== GSTA4 – glutathione transferase in Equus caballus [A0A3Q2GXS6] ==

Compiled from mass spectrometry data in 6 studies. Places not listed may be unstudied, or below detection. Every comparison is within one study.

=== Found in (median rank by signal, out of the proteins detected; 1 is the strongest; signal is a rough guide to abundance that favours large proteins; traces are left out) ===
* right ventricle [no. 380 of 4600 (1 study)]
* left atrium [no. 350 of 3100 (3 studies, 220 to 760)]
* right atrium [no. 440 of 3900 (2 studies, 270 to 620)]
* articular cartilage [no. 570 of 3000 (1 study)]
* left ventricle [no. 740 of 3600 (2 studies, 480 to 1000)]
* endometrium [no. 730 of 2000 (1 study)]
* deep digital flexor tendon [no. 1200 of 3900 (1 study)]
* superficial digital flexor tendon [no. 1400 of 4600 (1 study)]
* common digital extensor tendon [no. 1500 of 3800 (1 study)]